== glyA2 (Serine hydroxymethyltransferase 2) in Pseudomonas aeruginosa [Q9I138] ==

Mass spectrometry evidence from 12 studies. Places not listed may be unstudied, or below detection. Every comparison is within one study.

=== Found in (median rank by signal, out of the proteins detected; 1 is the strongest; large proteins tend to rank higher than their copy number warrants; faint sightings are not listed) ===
• cultured cells (Pseudomonas aeruginosa with Pseudomonas phage phiKZ): no. 160 of 3300 (1 study)
• cultured cells: no. 350 of 3100 (10 studies, middle half 230 to 480)
• pellicle biofilm: no. 530 of 1800 (1 study)
• cultured cells (Pseudomonas aeruginosa with Pseudomonas phage WCHPA-P1): no. 1800 of 3400 (1 study)

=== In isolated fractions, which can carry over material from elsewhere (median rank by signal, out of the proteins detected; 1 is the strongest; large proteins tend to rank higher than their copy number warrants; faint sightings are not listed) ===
• cultured cells, membranes: no. 370 of 3600 (1 study)